LOC100283751 – Thylakoid lumenal 16.5 kDa protein chloroplastic in Zea mays [B4FU98]

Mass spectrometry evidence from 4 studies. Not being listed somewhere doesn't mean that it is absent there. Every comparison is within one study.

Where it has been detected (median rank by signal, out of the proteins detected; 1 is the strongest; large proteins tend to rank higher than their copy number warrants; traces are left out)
- leaf (Zea mays with Bipolaris maydis) [#26 of 680 (1 study)]
- leaf [#320 of 1500 (2 studies, 160 to 480)]

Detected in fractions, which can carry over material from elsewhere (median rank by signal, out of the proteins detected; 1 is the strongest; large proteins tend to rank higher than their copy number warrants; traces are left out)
- leaf, depleted of abundant proteins [#140 of 2100 (1 study)]

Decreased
- low nitrogen (10% N) vs high nitrogen (100% N), in leaves of popcorn inbred line P2 (high nitrogen use efficiency) at V6 stage: 1.8x (n=3)
- low nitrogen (10% N) vs high nitrogen (100% N), in leaves of popcorn inbred line L80 (low nitrogen use efficiency) at V6 stage: 2x (n=3)
- drought (10 days) vs well-watered, in inbred B73, in RuBisCO-depleted leaf extracts of maize inbred B73: 1.5x (n=3)